# VNN1 – Pantetheinase in Sus scrofa

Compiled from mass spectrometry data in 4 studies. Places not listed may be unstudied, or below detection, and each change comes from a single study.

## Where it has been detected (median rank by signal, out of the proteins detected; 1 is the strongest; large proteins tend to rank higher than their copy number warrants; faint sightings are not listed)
granulosa cells; #290 of 3100 (1 study)
kidney; #760 of 3300 (1 study)
liver; #2300 of 5600 (1 study)
anterior pituitary cells; #2900 of 6400 (1 study)